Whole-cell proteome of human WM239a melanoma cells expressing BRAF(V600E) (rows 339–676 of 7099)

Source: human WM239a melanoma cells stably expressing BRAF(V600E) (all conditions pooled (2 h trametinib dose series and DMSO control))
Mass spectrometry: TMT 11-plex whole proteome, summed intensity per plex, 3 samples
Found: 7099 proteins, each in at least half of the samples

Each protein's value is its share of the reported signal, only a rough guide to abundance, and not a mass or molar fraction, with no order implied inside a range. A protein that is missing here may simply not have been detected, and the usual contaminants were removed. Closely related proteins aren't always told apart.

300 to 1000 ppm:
ACADM [P11310]; ACAT1 [P24752]; ACOT7 [O00154]; ACTR2 [P61160]; ADH5 [P11766]; ADSS2 [P30520]; AHSA1 [O95433]; AIFM1 [O95831]; AIMP1 [Q12904].
AK2 [P54819]; AKAP9 [Q99996]; AKR1B1 [P15121]; ALCAM [Q13740]; ALDH7A1 [P49419]; ANKS1A [Q92625]; ANP32B [Q92688]; AP2B1 [P63010]; APEH [P13798].
APLF [Q8IW19]; ARCN1 [P48444]; ARF4 [P18085]; ARHGDIA [P52565]; ARPC1B [O15143]; ARPC4 [P59998]; ARPC5 [O15511]; ASAH1 [Q13510]; ATL3 [Q6DD88].
ATP1B3 [P54709]; ATP5PD [O75947]; ATP5PO [P48047]; ATP6V1B2 [P21281]; ATP6V1C1 [P21283]; ATP6V1E1 [P36543]; BAZ1B [Q9UIG0]; BTF3 [P20290]; BZW1 [Q7L1Q6].
BZW2 [Q9Y6E2]; C1QBP [Q07021]; CALD1 [Q05682]; CAPN2 [P17655]; CAPRIN1 [Q14444]; CAPZA1 [P52907]; CAPZA2 [P47755]; CAPZB [P47756]; CBR1 [P16152].
CBX3 [Q13185]; CCAR2 [Q8N163]; CD44 [P16070]; CDC37 [Q16543]; CHD4 [Q14839]; CKAP5 [Q14008]; CLIC4 [Q9Y696]; CLTA [P09496]; CNDP2 [Q96KP4].
COPB2 [P35606]; COPG1 [Q9Y678]; CORO1B [Q9BR76]; CORO1C [Q9ULV4]; COX4I1 [P13073]; COX5A [P20674]; COX5B [P10606]; COX6B1 [P14854]; CSRP1 [P21291].
CTNNB1 [P35222]; CTTN [Q14247]; CYB5R3 [P00387]; DDB1 [Q16531]; DDX21 [Q9NR30]; DDX46 [Q7L014]; DHCR7 [Q9UBM7]; DPP3 [Q9NY33]; DPYSL2 [Q16555].
DSTN [P60981]; DTYMK [P23919]; DUT [P33316]; EEA1 [Q15075]; EFTUD2 [Q15029]; EHD1 [Q9H4M9]; EIF2S2 [P20042]; EIF3C/EIF3CL [Q99613]; EIF3I [Q13347].
EIF3L [Q9Y262]; EIF4B [P23588]; EIF4G2 [P78344]; EIF4H [Q15056]; EIF5B [O60841]; ELAVL1 [Q15717]; EPB41L2 [O43491]; EPHX1 [P07099]; ERH [P84090].
ERP29 [P30040]; ERP44 [Q9BS26]; ESYT1 [Q9BSJ8]; ETF1 [P62495]; ETFB [P38117]; EZR [P15311]; FABP5 [Q01469]; FABP7 [O15540]; FARSB [Q9NSD9].
FBL [P22087]; FERMT3 [Q86UX7]; FKBP9 [O95302]; FLNB [O75369]; FUBP1 [Q96AE4]; FUS [P35637]; G3BP1 [Q13283]; G3BP2 [Q9UN86]; GALNT2 [Q10471].
GART [P22102]; GLO1 [Q04760]; GMPS [P49915]; GNAI2 [P04899]; GNB1 [P62873]; GNS [P15586]; GSPT1 [P15170]; GSTM3 [P21266]; GTF2I [P78347].
HARS1 [P12081]; HDLBP [Q00341]; HNRNPAB [Q99729]; HNRNPUL1 [Q9BUJ2]; HNRNPUL2 [Q1KMD3]; HP1BP3 [Q5SSJ5]; HSD17B10 [Q99714]; HSD17B4 [P51659]; IARS1 [P41252].
IARS2 [Q9NSE4]; ICAM1 [P05362]; IGF2BP3 [O00425]; IGF2R [P11717]; IPO5 [O00410]; IPO7 [O95373]; ITGAV [P06756]; ITGB3 [P05106]; KARS1 [Q15046].
KHDRBS1 [Q07666]; KLC1 [Q07866]; LAP3 [P28838]; LARS1 [Q9P2J5]; LASP1 [Q14847]; LGALS3 [P17931]; LMNB2 [Q03252]; LUC7L2 [Q9Y383]; MACROH2A1 [O75367].
MAP1B [P46821]; MAP4 [P27816]; MAPRE1 [Q15691]; MARS1 [P56192]; MAT2A [P31153]; MCM3 [P25205]; MCM5 [P33992]; MMP1 [P03956]; MTPN [P58546].
MVP [Q14764]; MYBBP1A [Q9BQG0]; MYL12A/MYL12B/MYL9 [P19105]; MYO1B [O43795]; MYO1C [O00159]; NAP1L1 [P55209]; NASP [P49321]; NAT10 [Q9H0A0]; NDUFA4 [O00483].
NDUFS1 [P28331]; NDUFS3 [O75489]; NES [P48681]; NIBAN2 [Q96TA1]; NNT [Q13423]; NPEPPS [P55786]; NSF [P46459]; NUCB1 [Q02818]; NUDC [Q9Y266].
NUMA1 [Q14980]; NUP93 [Q8N1F7]; PACSIN2 [Q9UNF0]; PAPSS1 [O43252]; PDCD11 [Q14690]; PDCD6IP [Q8WUM4]; PFAS [O15067]; PGM1 [P36871]; PGM2 [Q96G03].
PGRMC1 [O00264]; PLIN3 [O60664]; PPP1CB [P62140]; PRDX2 [P32119]; PRDX3 [P30048]; PRDX4 [Q13162]; PRKAR1A [P10644]; PRMT1 [Q99873]; PRMT5 [O14744].
PRPF19 [Q9UMS4]; PSAT1 [Q9Y617]; PSMA2 [P25787]; PSMA3 [P25788]; PSMA4 [P25789]; PSMA6 [P60900]; PSMA7 [O14818]; PSMB1 [P20618]; PSMB3 [P49720].
PSMB4 [P28070]; PSMC3 [P17980]; PSMC6 [P62333]; PSMD11 [O00231]; PSMD12 [O00232]; PSMD13 [Q9UNM6]; PSME1 [Q06323]; PTGES3 [Q15185]; PTGFRN [Q9P2B2].
QARS1 [P47897]; RAB11B [Q15907]; RAB14 [P61106]; RAB2A [P61019]; RAB5C [P51148]; RAD23B [P54727]; RALGAPA1 [Q6GYQ0]; RALY [Q9UKM9]; RANBP1 [P43487].
RANGAP1 [P46060]; RBBP7 [Q16576]; RBMX [P38159]; RCN1 [Q15293]; RCN2 [Q14257]; RECQL [P46063]; RHOA [P61586]; RNH1 [P13489]; RNPEP [Q9H4A4].
RO60 [P10155]; ROCK2 [O75116]; RPL13 [P26373]; RPL13A [P40429]; RPL14 [P50914]; RPL15 [P61313]; RPL18A [Q02543]; RPL19 [P84098]; RPL21 [P46778].
RPL22 [P35268]; RPL27 [P61353]; RPL27A [P46776]; RPL31 [P62899]; RPL35A [P18077]; RPL36 [Q9Y3U8]; RPL36A [P83881]; RPS10 [P46783]; RPS15 [P62841].
RPS17 [P08708]; RPS20 [P60866]; RPS21 [P63220]; RPS23 [P62266]; RPS26/RPS26P11 [P62854]; RPS28 [P62857]; RTCB [Q9Y3I0]; RTRAF [Q9Y224]; RUVBL1 [Q9Y265].
RUVBL2 [Q9Y230]; S100A11 [P31949]; S100A6 [P06703]; S100B [P04271]; SARS2 [Q9NP81]; SBDS [Q9Y3A5]; SCRN1 [Q12765]; SEC22B [O75396]; SEPTIN2 [Q15019].
SEPTIN7 [Q16181]; SEPTIN9 [Q9UHD8]; SF3A1 [Q15459]; SF3B1 [O75533]; SF3B2 [Q13435]; SF3B3 [Q15393]; SH3BGRL3 [Q9H299]; SHMT2 [P34897]; SLC25A13 [Q9UJS0].
SLC25A6 [P12236]; SMC2 [O95347]; SMC4 [Q9NTJ3]; SNRNP70 [P08621]; SNRPD2 [P62316]; SNX3 [O60493]; SRI [P30626]; SRP68 [Q9UHB9]; SRRT [Q9BXP5].
SRSF3 [P84103]; SRSF6 [Q13247]; SRSF7 [Q16629]; SSBP1 [Q04837]; STK10 [O94804]; STT3A [P46977]; SUCLG2 [Q96I99]; SUPT16H [Q9Y5B9]; TBCA [O75347].
TCERG1 [O14776]; TCOF1 [Q13428]; TMED10 [P49755]; TNPO1 [Q92973]; TPM3 [P06753]; TPP2 [P29144]; TRA2B [P62995]; TRAP1 [Q12931]; TUBA1C [Q9BQE3].
TUBA8 [Q9NY65]; TWF2 [Q6IBS0]; U2AF2 [P26368]; UBA2 [Q9UBT2]; UBE2L3/UBE2L5 [P68036]; UBE2M [P61081]; UBE2N/UBE2NL [P61088]; UBE2V1 [Q13404]; UGDH [O60701].
UQCRC1 [P31930]; UQCRC2 [P22695]; USO1 [O60763]; USP5 [P45974]; USP7 [Q93009]; VAPA [Q9P0L0]; VCL [P18206]; VDAC2 [P45880]; WNK1 [Q9H4A3].
XPO1 [O14980]; YBX1 [P67809]; YWHAB [P31946]; YWHAQ [P27348]; ZYX [Q15942].

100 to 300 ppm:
CAPN1 [P07384]; EIF3D [O15371]; FXR1 [P51114]; GFM1 [Q96RP9]; IDH3A [P50213]; MAPK1 [P28482]; MCM6 [Q14566]; MCM7 [P33993]; NSUN2 [Q08J23]; PFKP [Q01813]; PREP [P48147].
PYGL [P06737]; SUGT1 [Q9Y2Z0]; TES [Q9UGI8]; TMOD3 [Q9NYL9]; USP14 [P54578]; UTRN [P46939]; VDAC3 [Q9Y277].